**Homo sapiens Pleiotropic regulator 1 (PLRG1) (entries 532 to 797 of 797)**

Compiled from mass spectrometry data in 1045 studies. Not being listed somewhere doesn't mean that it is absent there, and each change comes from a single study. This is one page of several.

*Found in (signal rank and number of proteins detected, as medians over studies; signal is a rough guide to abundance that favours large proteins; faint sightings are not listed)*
  articular chondrocytes [rank 3200 of 7200 (1 study)]
  HUVEC [rank 3000 of 6500 (5 studies, 2100 to 3500)]
  brain endothelial cells [rank 3400 of 8500 (1 study)]
  HFF-1 cells (Homo sapiens with Monkeypox virus) [rank 2100 of 3000 (1 study)]
  patient-derived tumoroids [rank 3000 of 6600 (1 study)]
  ES-2 cells [rank 2600 of 4800 (1 study)]
  cardiac organoids [rank 3000 of 6600 (1 study)]
  brain microvascular endothelial cells [rank 2600 of 4900 (5 studies, 2300 to 3100)]
  iPSC-derived astrocytes [rank 3100 of 6800 (4 studies, 2600 to 4100)]
  chronic lymphocytic leukemia cells [rank 2400 of 3800 (3 studies, 1100 to 2700)]
  iPSC-derived midbrain progenitor cells [rank 3100 of 6700 (1 study)]
  ovarian carcinoma [rank 2500 of 4400 (1 study)]
  3D bone model [rank 2200 of 3300 (1 study)]
  MDA-MB-415 cells [rank 2400 of 4000 (1 study)]
  RPMI-8226 cells [rank 3000 of 6200 (2 studies, 2900 to 3100)]
  brain [rank 2900 of 5700 (2 studies, 2700 to 3100)]
  C3A cells [rank 2300 of 3400 (1 study)]
  mature monocyte-derived dendritic cells [rank 2400 of 3800 (1 study)]
  vertebra [rank 2900 of 5700 (1 study)]
  monocyte-derived mature dendritic cells (Homo sapiens with Human alphaherpesvirus 2) [rank 2400 of 3900 (1 study)]
  OVSAHO cells [rank 2800 of 5000 (1 study)]
  monocyte-derived mature dendritic cells [rank 2400 of 3900 (1 study)]
  neuroblastoma cells [rank 2400 of 3800 (1 study)]
  bone marrow stromal stem cells [rank 2400 of 3700 (1 study)]
  placental villi [rank 2200 of 3200 (1 study)]
  colon [rank 2700 of 4600 (4 studies, 2300 to 3200)]
  placental villi (Homo sapiens with Zika virus) [rank 2200 of 3200 (1 study)]
  mature monocyte-derived dendritic cells (Homo sapiens with human herpesvirus 1) [rank 2400 of 3800 (1 study)]
  endothelial colony forming cells [rank 3600 of 8300 (1 study)]
  kidney tubules [rank 2800 of 5000 (1 study)]
  skin [rank 2700 of 4700 (3 studies, 2600 to 3000)]
  OKF6/TERT1 cells [rank 2500 of 4100 (1 study)]
  monocyte-derived mature dendritic cells (Homo sapiens with Human alphaherpesvirus 1) [rank 2500 of 3900 (1 study)]
  QH cells [rank 2400 of 3500 (1 study)]
  RERF-LC-KJ cells [rank 2300 of 3300 (1 study)]
  MFM223 and MDA-MB-231 cells [rank 3300 of 6900 (1 study)]
  H9 embryonic stem cells [rank 2700 of 4600 (1 study)]
  pancreatic cancer cell lines [rank 2400 of 3500 (1 study)]
  pancreatic stellate cells [rank 2600 of 4200 (1 study)]
  dermal fibroblasts [rank 3200 of 6200 (4 studies, 2000 to 3700)]
  cerebellum [rank 2500 of 3700 (2 studies, 2400 to 2600)]
  kidney endothelial cells [rank 3700 of 8500 (1 study)]
  thyroid gland [rank 2500 of 4000 (1 study)]
  nasal epithelium ALI culture [rank 2600 of 4300 (1 study)]
  stem cell-derived islets [rank 2800 of 4700 (1 study)]
  QBI-293 cells [rank 3400 of 7000 (1 study)]
  aortic endothelial cells [rank 3800 of 8600 (1 study)]
  brain organoids (Homo sapiens with Oropouche virus) [rank 3000 of 5200 (1 study)]
  jejunal enteroids [rank 3300 of 6700 (1 study)]
  pheochromocytoma cells [rank 2500 of 3600 (1 study)]
  esophagus [rank 3200 of 5900 (2 studies, 3000 to 3300)]
  stratum corneum [rank 2400 of 3500 (1 study)]
  liver endothelial cells [rank 3800 of 8400 (1 study)]
  lung endothelial cells [rank 3800 of 8500 (1 study)]
  dentate gyrus [rank 2900 of 4900 (1 study)]
  blood outgrowth endothelial cells [rank 3800 of 8300 (1 study)]
  nasal epithelium ALI culture (Homo sapiens with Severe acute respiratory syndrome coronavirus 2) [rank 2700 of 4300 (1 study)]
  KMS-34 cells [rank 2800 of 4700 (1 study)]
  synovial membrane [rank 3500 of 7000 (1 study)]
  intracellular in epithelial cells (Pseudomonas aeruginosa with Homo sapiens) [rank 2700 of 4200 (1 study)]
  MUTZ-3 cells [rank 2700 of 4200 (1 study)]
  intestinal organoid monolayers (Homo sapiens with microbial community) [rank 3400 of 6300 (1 study)]
  transplanted colon organoids [rank 2900 of 4700 (1 study)]
  organotypic epidermis [rank 3500 of 6700 (1 study)]
  jejunal enterocytes [rank 3300 of 6200 (1 study)]
  cardiac endothelial cells [rank 3900 of 8400 (1 study)]
  colorectal tumor [rank 3300 of 6100 (3 studies, 2600 to 3400)]
  mammary xenograft tumor (Homo sapiens with Mus musculus) [rank 3800 of 8100 (1 study)]
  HCT-15 cells [rank 3200 of 5400 (1 study)]
  coronary artery smooth muscle cells [rank 2800 of 4000 (1 study)]
  liver spheroids [rank 3400 of 5900 (1 study)]
  adrenal gland [rank 3700 of 6900 (2 studies, 2700 to 4700)]
  liver [rank 3100 of 4900 (7 studies, 2500 to 4100)]
  aortic smooth muscle cells [rank 3300 of 5300 (1 study)]
  oral squamous cell carcinoma [rank 3000 of 4600 (1 study)]
  CaOV3 cells [rank 3200 of 5000 (1 study)]
  NIH:OVCAR-3 cells [rank 3200 of 4900 (1 study)]
  NCI-H660 cells [rank 4500 of 9500 (1 study)]
  dermal lymphatic endothelial cells [rank 3100 of 4600 (1 study)]
  lung microvascular endothelial cells [rank 3100 of 4600 (1 study)]
  IGROV1 cells [rank 3300 of 5200 (1 study)]
  anterior lens capsule [rank 3400 of 5500 (1 study)]
  neutrophils [rank 3300 of 5000 (1 study)]
  primary hepatocytes [rank 3400 of 5400 (2 studies, 2900 to 3900)]
  intestinal epithelial cell monolayers [rank 3400 of 5500 (1 study)]
  hippocampal graft (Homo sapiens with Mus musculus) [rank 4100 of 7600 (1 study)]
  differentiated neural progenitor cells [rank 3600 of 5900 (1 study)]
  placenta barrier model [rank 4000 of 7000 (1 study)]
  liver metastasis [rank 4000 of 7000 (1 study)]
  pelvis bone marrow [rank 3500 of 5500 (1 study)]
  thoracic aorta [rank 4000 of 6800 (1 study)]
  VL-17A cells [rank 3800 of 6100 (1 study)]
  prefrontal cortex [rank 4500 of 8500 (1 study)]
  skin organoid epidermis [rank 4100 of 7100 (1 study)]
  induced hepatocytes [rank 3800 of 5900 (1 study)]
  soleus muscle [rank 3800 of 5800 (1 study)]
  cholangiocytes [rank 4300 of 7500 (1 study)]
  jejunal mucosa [rank 4000 of 6400 (1 study)]
  vertebra bone marrow [rank 3700 of 5400 (1 study)]
  iPSC-derived macrophages [rank 4300 of 7200 (2 studies, 3700 to 5000)]
  bone marrow mesenchymal stromal cells [rank 4000 of 5800 (1 study)]
  colon goblet cells [rank 4700 of 6800 (1 study)]

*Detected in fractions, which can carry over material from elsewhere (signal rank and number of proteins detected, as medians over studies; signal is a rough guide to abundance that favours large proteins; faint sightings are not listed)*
  Huh7 cells, nucleus [rank 330 of 4200 (1 study)]
  KBM-7 cells, chromatin [rank 300 of 3200 (1 study)]
  HAP1 cells, nucleus [rank 260 of 2400 (1 study)]
  HEK293 cells, Sarkosyl-soluble fraction [rank 360 of 3300 (1 study)]
  HEK293F cells, nucleus [rank 470 of 5100 (1 study)]
  REH cells, nucleus [rank 240 of 1400 (1 study)]
  coronary artery endothelial cells, nucleus [rank 250 of 1200 (1 study)]
  HEK293 cells, nucleus [rank 260 of 1200 (1 study)]
  RPE1 cells, chromatin [rank 530 of 4600 (1 study)]
  Jurkat cells, nucleus [rank 340 of 1900 (1 study)]
  fibroblasts, nucleus [rank 740 of 6600 (1 study)]
  HEK293 cells, chromatin [rank 610 of 4500 (1 study)]
  keratinocytes, integrin adhesion complexes [rank 350 of 1500 (1 study)]
  fibroblasts, nucleus (Homo sapiens with Murine respirovirus) [rank 770 of 6600 (1 study)]
  U2OS cells, chromatin [rank 580 of 3600 (2 studies, 490 to 670)]
  foreskin fibroblasts, nucleus [rank 660 of 4500 (1 study)]
  U2OS cells, nucleus [rank 560 of 3100 (1 study)]
  substantia nigra, neuromelanin granules [rank 430 of 1800 (1 study)]
  SU-DHL-5 cells, chromatin [rank 620 of 3400 (1 study)]
  HCT116 cells, nucleus [rank 660 of 3100 (4 studies, 250 to 1100)]
  HEK293T cells, microsomes [rank 970 of 6400 (1 study)]
  BEAS-2B cells, nucleus [rank 730 of 3600 (1 study)]
  MDA-MB-231 cells, nucleus [rank 850 of 4600 (1 study)]
  kidney organoids, cellular fraction [rank 800 of 4100 (1 study)]
  HEK293 cells, nucleoplasm [rank 770 of 3700 (2 studies, 560 to 980)]
  rhabdomyosarcoma cells, membranes [rank 910 of 4500 (1 study)]
  MDS-L cells, nucleus [rank 690 of 2400 (1 study)]
  U2OS cells, microtubule-enriched residue [rank 760 of 2800 (1 study)]
  naive pluripotent stem cells, chromatin [rank 1100 of 5600 (1 study)]
  engineered vascular tissue, ECM-enriched extract (guanidine) [rank 1300 of 7800 (1 study)]
  H1299 cells, nuclear inclusions [rank 880 of 3300 (1 study)]
  kidney organoids, extracellular matrix [rank 960 of 3500 (1 study)]
  PC-3 cells, membranes [rank 1200 of 4600 (1 study)]
  glioblastoma cells, mitochondria-associated membranes [rank 1600 of 7500 (1 study)]
  LS1034 cells, culture medium [rank 1500 of 5700 (1 study)]
  K562 cells, NP-40-soluble fraction [rank 1500 of 5400 (1 study)]
  IMR-90 cells, insoluble fraction [rank 1900 of 7300 (1 study)]

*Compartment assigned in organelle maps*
  nucleus [U2OS cells, NCI-H1568 cells, NCI-H1975 cells, NCI-H2009 cells, NCI-H727 cells, Flp-In 293 cells, liver, HEK293 cells, SGBS adipocytes, SGBS preadipocytes, THP-1 cells, CFBE41o- cells]
  high-density nucleosol, including ribosome [HCC827 cells, MCF7 cells, NCI-H322 cells, U251 cells]

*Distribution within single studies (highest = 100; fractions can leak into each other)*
  ECRF24 cells 100, Caki-1 cells 58, Caki-2 cells 53, A-498 cells 42, down to ACHN cells 39
  UT-7 cells 100, HEL92.1.7 cells 100, SET-2 cells 91, OCI-AML3 cells 88, down to HL-60 cells 45
  KYSE-270 cells 100, SU.86.86 cells 79, TT cells 49, COR-L24 cells 41
  Jurkat cells 100, LPS141 cells 85, SK-MEL-147 cells 81, A431 cells 79, down to MCF7 cells 44
  Panc 10.05 cells 100, HPAC cells 51, PANC-1 cells 47, SW1990 cells 40, down to AsPC-1 cells 23
  fractions of neural stem cells: nucleus 100, whole 32, cytosol 29
  fractions of HEK293T cells: microsomes 100, whole 58, REEP5-positive ER membrane vesicles 55
  fractions of HEK293T cells: microsomes 100, SEC61b-positive ER membrane vesicles 49, whole 44
  fractions of MDA-MB-231 cells: small extracellular vesicles 100, large extracellular vesicles 50, blebbisomes 26, motile vesicles 22

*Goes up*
  development group (neonates and infants) vs children and adults, in brain microvessels isolated from post-mortem human cortex: 1.7× (n=10)
  day 25 vs day 0 of differentiation, in human cerebral organoids derived from stem cells: 1.4× (n=4)
  colorectal cancer tumor vs adjacent normal tissue, in colon tissue from colorectal cancer patients: 1.6× (n=45)
  rosiglitazone vs solvent control, in adipocytes differentiated in culture from stromal vascular fraction cells of human subcutaneous adipose tissue: 4.1× (n=7)
  50 µM mitragynine (24 h) vs DMSO vehicle, in human HT-29 colorectal adenocarcinoma cells: 1.7× (n=5)
  iPSC 201B7 vs parental dermal fibroblasts, in human induced pluripotent stem cells 201B7 vs human dermal fibroblasts HDF1388 in culture: 3.1× (n=3)
  JC polyomavirus infection (day 28) vs mock infection, in small extracellular vesicles from the supernatant of human iPSC-derived astrocytes: quantified only in JCPyV D28 (n=4)
  day 5 vs day 0 of doxycycline-induced NGN3 differentiation, in human NGN3-inducible iPSC-derived neurons (NGN3m line) differentiated in culture: 2× (n=3)
  day 7 of differentiation vs day 0 iPSCs, in human Ff-I01 iPSCs differentiated into hepatocyte-like cells in 2D culture: 1.4× (n=3)
  10-fold excess cysteine vs complete medium (24 h), in human K562 cells: 1.5× (n=4)
  hepatocellular carcinoma tumor vs adjacent non-tumor tissue, in liver tissue from patients with hepatocellular carcinoma: 1.9× (n=124)
  large cell neuroendocrine carcinoma vs adenocarcinoma, in early-stage non-small cell lung cancer tumours: 1.3× (n=10)
  CPYPP (10 µM, 24 h) vs untreated, in human MDA-MB-435 cells: 1.6× (n=2)
  pancreatoblastoma vs normal, in formalin-fixed paraffin-embedded pancreas tissue from people: 1.5× (n=9)
  oxaliplatin vs untreated, both with OGT knockdown, in human SW620 colorectal cancer cells: 1.6× (n=3)
  TNF plus cycloheximide (24 h) vs before treatment, in culture supernatant of human THP-1 cells: 1.8× (n=4)

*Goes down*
  PeS-9 (4 µM, 48 h) vs DMSO vehicle, in human 22Rv1 prostate cancer cells: 1.6× (n=3)
  PRDX6 knockdown vs control siRNA, in human A549 lung carcinoma cells: 1.9× (n=3)
  EBV infection (7 days) vs uninfected, in primary B cells isolated from human peripheral blood and cultured: 1.3× (n=3)
  EBV infection (14 days) vs uninfected, in primary B cells isolated from human peripheral blood and cultured: 1.5× (n=3)
  EBV infection (28 days) vs uninfected, in primary B cells isolated from human peripheral blood and cultured: 1.5× (n=3)
  day 70 vs day 0 of differentiation, in human cerebral organoids derived from stem cells: 1.4× (n=4)
  day 120 vs day 0 of differentiation, in human cerebral organoids derived from stem cells: 1.4× (n=4)
  cortical organoids (IDMA medium) vs undifferentiated iPSCs, in 10-week cortical organoids differentiated from human induced pluripotent stem cells vs human induced pluripotent stem cells (UCLiOO017-A-1 line): 1.9× (n=3)
  cortical organoids (BrainPhys medium) vs undifferentiated iPSCs, in 10-week cortical organoids differentiated from human induced pluripotent stem cells vs human induced pluripotent stem cells (UCLiOO017-A-1 line): 5.9× (n=3)
  conversion into adipocyte-like cells vs non-converted fibroblasts, in normal human dermal fibroblasts cultured in vitro: 7.1× (n=6)
  neoplastic parenchyma vs histologically healthy acinar parenchyma, in microdissected parenchymal regions of pancreas from pancreatic ductal adenocarcinoma patients: 2.7× (n=9)
  day 12 of hepatogenic differentiation vs day 0 undifferentiated, in human induced pluripotent stem cells undergoing hepatogenic differentiation: 2.5× (n=4)
  day 12 of HC3X differentiation vs day 0 undifferentiated, in human induced pluripotent stem cells undergoing hepatogenic differentiation: 2.9× (n=4)
  day 20 of HC3X differentiation vs day 0 undifferentiated, in human induced pluripotent stem cells undergoing hepatogenic differentiation: 3.9× (n=4)
  ionizing radiation-induced senescence vs proliferating cells, in human hTERT RPE-1 retinal pigment epithelial cells: 2× (n=4)
  day 7 vs day 0 of differentiation, in human imBMEP-A immortalized bone marrow erythroid progenitor cells: 4.4× (n=8)
  Ngn2-induced neurons (18 days) vs hiPSCs, in human hiPSC-derived Ngn2-induced neurons vs human hiPSCs: 1.6× (n=2)
  day 1 vs day 0 of neuronal differentiation, in H9 human embryonic stem cells differentiating into induced neurons by NGN2 induction: 1.3× (n=2)
  day 8 vs day 0 of neuronal differentiation, in H9 human embryonic stem cells differentiating into induced neurons by NGN2 induction: 1.5× (n=2)
  9 days of differentiation vs undifferentiated iPSCs, in human iPSC-derived NGN2-induced glial-free excitatory neurons (igNeurons) differentiated from iPSCs: 1.8× (n=3)
  day 21 vs day 15 of differentiation, in human iPSC-derived NGN2-induced glial-free excitatory neurons (igNeurons) differentiated from iPSCs: 1.8× (n=3)
  day 40 neurons vs undifferentiated iPSCs, in human iPSC-derived NGN2-induced glial-free excitatory neurons (igNeurons) differentiated from iPSCs: 8.5× (n=3)
  day 7 of neuronal induction vs undifferentiated iPSCs, in human iPSC-derived cells carrying doxycycline-inducible NGN2, cultured feeder-free: 2× (n=3)
  day 14 of neuronal induction vs undifferentiated iPSCs, in human iPSC-derived cells carrying doxycycline-inducible NGN2, cultured feeder-free: 2.3× (n=3)
  day 60 vs day 5 of maturation, wild type, in human iPSC-derived cardiomyocytes: 6.5× (n=3)
  day 60 vs day 5 of maturation, cTnC D65A mutant, in human iPSC-derived cardiomyocytes: 3× (n=3)
  iPSC-derived endothelial cells (day 21) vs undifferentiated iPSCs, in human iPSC-derived endothelial cells vs human induced pluripotent stem cells: 2.5× (n=3)
  day 17 of differentiation vs day 0, in human induced pluripotent stem cells differentiated into keratinocytes in culture: 1.6× (n=5)
  day 14 of neuronal differentiation vs undifferentiated iPSCs, in human KOLF2.1J iPSCs differentiated into neurons in culture: 1.5× (n=5)
  day 21 of neuronal differentiation vs undifferentiated iPSCs, in human KOLF2.1J iPSCs differentiated into neurons in culture: 1.6× (n=5)
  day 21 of differentiation vs day 0 iPSCs, in human Ff-I01 iPSCs differentiated into hepatocyte-like cells in 2D culture: 1.8× (n=3)
  apical-out suspension culture vs Matrigel culture, both in differentiation medium for 6 days, in human jejunal enteroids derived from adult stem cells: 2.2× (n=4)
  heat shock (1 h recovery) vs mock shock, in NP-40-soluble proteins of human K562 cells: 1.4× (n=3)
  LNCaP prostate cancer cells vs benign RWPE-1 cells, both in MEM, in human LNCaP prostate cancer cells vs human RWPE-1 benign prostate epithelial cells: 1.7× (n=3)
  palbociclib (7 days) vs DMSO, in serum-containing medium, in human MDA-MB-231 breast cancer cells: 2× (n=2)
  palbociclib (7 days) vs DMSO, serum-free medium for the last 24 h, in human MDA-MB-231 breast cancer cells: 1.7× (n=3)
  palbociclib (7 days) vs DMSO, in serum-free culture medium of human MDA-MB-231 breast cancer cells: 1.4× (n=3)
  radioresistant vs parental (radiosensitive), in human MDA-MB-231 triple-negative breast cancer cells: 2.7× (n=3)
  ONECUT2 induction with doxycycline vs uninduced, in human NCI-H510 small cell lung cancer cells with doxycycline-inducible ONECUT2: 1.5× (n=4)
  PC3 prostate cancer cells vs benign RWPE-1 cells, both in MEM, in human PC3 prostate cancer cells vs human RWPE-1 benign prostate epithelial cells: 1.6× (n=3)
  day 3 vs day 0 of neuronal induction, 2D culture, in human ReNcell neural stem cells differentiated into neurons: 1.5× (n=2)
  day 8 vs day 0 of neuronal induction, 2D culture, in human ReNcell neural stem cells differentiated into neurons: 1.8× (n=2)
  day 18 vs day 0 of neuronal induction, 2D culture, in human ReNcell neural stem cells differentiated into neurons: 2.6× (n=2)
  day 3 vs day 0 of neuronal induction, 3D culture, in human ReNcell neural stem cells differentiated into neurons: 1.7× (n=2); this study has 2 more such comparisons
  FT671 vs DMSO, undifferentiated, in human SH-SY5Y neuroblastoma cells: 1.5× (n=3)

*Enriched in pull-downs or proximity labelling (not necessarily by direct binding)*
  ARNTL pull-down vs IgG, enzalutamide-resistant 42D cells, in RIME pull-downs from human 42D enzalutamide-resistant prostate cancer cells: 2.8× (n=4)
  BirA*-TLK2 pull-down vs BirA* alone, in streptavidin pull-downs of biotinylated proteins from human AD-293 cells transiently expressing BirA* fusions, grown with biotin: 3.9× (n=9)
  DHX15 pull-down vs control IgG, in immunoprecipitates from cultured human cells carrying a control Renilla sgRNA: 2.5× (n=3)
  PIH1D1 BioID vs EGFP BioID, with FBS, in streptavidin pull-downs of BioID-labelled proteins from human Flp-In T-REx 293 cells: 3.6× (n=3)
  anti-FLAG (FLAG-TCF7L1) pull-down vs IgG control, in chromatin immunoprecipitates from doxycycline-induced human H9-TCF7L1 embryonic stem cells: 12× (n=3)
  BioID2-CLUH vs GFP-BioID2, in streptavidin pull-downs of biotinylated proteins from human HCT116 cells: 3.6× (n=3)
  RBM42-APEX2 pull-down vs parental control without APEX2, untreated, in streptavidin pull-downs of biotinylated nuclear proteins from human HCT116 cells: quantified only in RBM42-APEX2 untreated (n=3)
  RBM42-APEX2 pull-down vs parental control without APEX2, both etoposide-treated, in streptavidin pull-downs of biotinylated nuclear proteins from human HCT116 cells: quantified only in RBM42-APEX2 etoposide (n=3)
  G73,74A FUBI-eS30-StHA pull-down vs HASt-GFP pull-down, in StrepTactin pull-downs from human HEK293 Flp-In T-REx cells: quantified only in G73,74A mutant (n=3)
  G74V FUBI-eS30-StHA pull-down vs HASt-GFP pull-down, in StrepTactin pull-downs from human HEK293 Flp-In T-REx cells: quantified only in G74V mutant (n=3)
  EYA4-APEX vs cytosolic APEX, in APEX proximity-labelling streptavidin pull-downs from human HEK293 cells expressing mu-opioid receptor: 5.2× (n=3)
  full-length RNPS1-UltraID vs NLS-UltraID control, in streptavidin pull-downs of biotinylated proteins from human HEK293 Flp-In T-REx cells expressing Myc-UltraID constructs: 5.3× (n=4)
  ZBTB7A-GFP pull-down vs GFP alone, in anti-GFP chromatin pull-downs from human HEK293T cells with doxycycline-induced GFP-tagged protein: quantified only in ZBTB7A-GFP (n=2)
  TRMT112-BirA* pull-down vs BirA* alone, in BioID streptavidin pull-downs from human HEK293T cells: 2.7× (n=5)
  TRMT112-BirA* pull-down vs eGFP-BirA*, in BioID streptavidin pull-downs from human HEK293T cells: 2.6× (n=5)
  EGFP-RBM10 pull-down vs EGFP alone, both untreated, in anti-GFP pull-downs from human HEK293T cells expressing EGFP-RBM10 vs anti-GFP pull-downs from human HEK293T cells expressing EGFP: quantified only in RBM10 untreated (n=3)
  CEP70 CC1-2 fragment pull-down vs RAF1 control pull-down, in anti-FLAG pull-downs from human HEK293T cells transfected with N-terminal Strep-Flag-tagged constructs: 5.8× (n=6)
  MCP-MLLx3-HSF1 pull-down vs unfused MCP pull-down, in anti-FLAG pull-downs from human HEK293T cells expressing dCas9 and a CXCR4-targeting gRNA: quantified only in MLLx3-HSF1 (n=4)
  MCP-E1A-HSF1-MLLx3 pull-down vs unfused MCP pull-down, in anti-FLAG pull-downs from human HEK293T cells expressing dCas9 and a CXCR4-targeting gRNA: quantified only in E1A-HSF1-MLLx3 (n=4)
  MBD3-3xFLAG pull-down vs untagged control pull-down, in anti-FLAG pull-downs from nuclear extract of human induced pluripotent stem cells: quantified only in MBD3-FLAG (n=3)
  anti-DCAF1 pull-down vs IgG pull-down, VPR08 (150)-treated cells, in immunoprecipitates from human JJN3 myeloma cells: 2.1× (n=3)
  ARNTL pull-down vs IgG, cells in FBS, in RIME pull-downs from human LNCaP prostate cancer cells: 2.4× (n=4)
  ARNTL pull-down vs IgG, cells treated with enzalutamide for 48 h, in RIME pull-downs from human LNCaP prostate cancer cells: 2.5× (n=4)
  ERα-Flag BAR without doxycycline vs with doxycycline (ERα-Flag silenced), in anti-Flag BAR pull-downs from human MCF7-Tet-Off cells with inducible ERα-Flag: 5.5× (n=3)
  ERα BAR vs no-primary-antibody control, in BAR pull-downs from human MCF7 cells: 10× (n=3)
  SRSF7-GFP pull-down vs GFP alone, both with DMSO-free untreated cells, in anti-GFP pull-downs from human MDA-MB-231 cells expressing SRSF7-GFP vs anti-GFP pull-downs from human MDA-MB-231 cells expressing GFP: 9× (n=4)
  SpCas9-Flag pull-down vs empty-vector control pull-down, in anti-FLAG pull-downs from human MDA-MB-231 cells: 4.5× (n=3)
  anti-PCGF6 pull-down vs rabbit IgG, DMSO-treated cells, in RIME pull-downs from human OCI-Ly7 lymphoma cells: 2.5× (n=4)
  poly(I:C) vs poly(C), in nucleic acid affinity pull-downs from lysates of human THP-1 cells: 5.3× (n=4)
  CDK11 pull-down vs rabbit IgG, DMSO-treated cells, in pull-downs from nuclear and chromatin lysates of human THP-1 cells: quantified only in CDK11 DMSO (n=3)
  CDK11 pull-down vs rabbit IgG, OTS964-treated cells, in pull-downs from nuclear and chromatin lysates of human THP-1 cells: quantified only in CDK11 OTS964 (n=3)

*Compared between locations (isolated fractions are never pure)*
  nucleus vs cytosol, resting cells, in Homo sapiens CD4+ T cells: 8.2× higher (n=3)
  nucleus vs cytoplasm in mock-infected cells, in Homo sapiens cultured cells: 85× higher (n=4)
  fibroblasts vs iPSCs, in Homo sapiens: 1.4× lower (n=3)
  nuclear vs cytoplasmic fraction, mock-infected, in Homo sapiens foreskin fibroblasts: 20× higher (n=3)
  nuclear fraction vs cytoplasmic fraction, in Homo sapiens HEK293F cells: 22× higher (n=4)
  microsomes vs cell lysate, in human HEK293T cells expressing cleavable epitope-tagged REEP5: 1.7× higher (n=3)
  microsomes vs cell lysate, in human HEK293T cells expressing cleavable epitope-tagged SEC61b: 2.2× higher (n=3)
  HT-29 cells vs iPSCs, in Homo sapiens: 1.4× lower (n=3)
  HUVECs vs iPSCs, in Homo sapiens: 2.8× lower (n=3)
  KURAMOCHI vs OVSAHO cells, in Homo sapiens: 1.9× lower (n=6)
  CD44-negative GLAST-negative oligodendrocyte-like cells vs CD44-positive GLAST-positive astrocyte-like cells, in sorted cells of the IDH1-mutant astrocytoma-derived line LGG275 after growth factor withdrawal: 1.5× higher (n=3)
  MoVes vs small EVs, in extracellular vesicles from human MDA-MB-231 breast cancer cells: 4.3× lower (n=3)
  nucleus vs whole cell input, in human neural stem cells: 2.9× higher (n=4)
  nucleus vs cytosol, in human neural stem cells: 3.3× higher (n=4)
  PC3 vs 22RV1 cells, both vehicle controls in full medium, in Homo sapiens: 3.8× higher (n=2)

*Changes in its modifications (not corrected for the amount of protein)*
  K268 acetylation (O43660): HDAC3 knockout with catalytically inactive HDAC3 vs wild type, in human HAP1 cells: 1.5× higher (n=3)
  S119 phosphorylation (O43660): 10% serum (10 min) vs untreated, in human DLD-1 cells: 4.2× higher (n=4)
  S119 phosphorylation (O43660): 10% serum (10 min) vs untreated, in human HaCaT cells: 3.6× higher (n=4)
  S119 phosphorylation (O43660): USP7 inhibitor (2 h) vs untreated, in human retinal pigment epithelial cells: 1.7× higher (n=3)
  S119 phosphorylation (O43660): USP7 inhibitor (4 h) vs untreated, in human retinal pigment epithelial cells: 2.1× higher (n=2)
  S119 phosphorylation (O43660): okadaic acid vs untreated, in human retinal pigment epithelial cells: 2.3× higher (n=3)
  S391 phosphorylation (O43660): 10% serum (10 min) vs untreated, in human ML-1 cells: 3.1× lower (n=4)
  Y77 phosphotyrosine (O43660): BTK L528W vs wild-type BTK, both DMSO-treated, in human TMD8 lymphoma cells expressing BTK: 1.6× lower (n=2)
  Y77 phosphotyrosine (O43660): pirtobrutinib vs DMSO in wild-type BTK cells, in human TMD8 lymphoma cells expressing BTK: 2× lower (n=2)